MAL3P6.3 Probable inorganic pyrophosphatase in Plasmodium falciparum [O77392]

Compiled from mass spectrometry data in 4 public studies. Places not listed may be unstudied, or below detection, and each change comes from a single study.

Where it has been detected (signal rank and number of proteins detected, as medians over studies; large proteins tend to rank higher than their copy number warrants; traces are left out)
- gametocytes | #210 of 2400 (1 study)
- cultured cells | #280 of 4100 (1 study)
- stage V gametocytes | #380 of 2300 (1 study)
- asexual blood stage (Plasmodium falciparum with Homo sapiens) | #1000 of 5900 (1 study)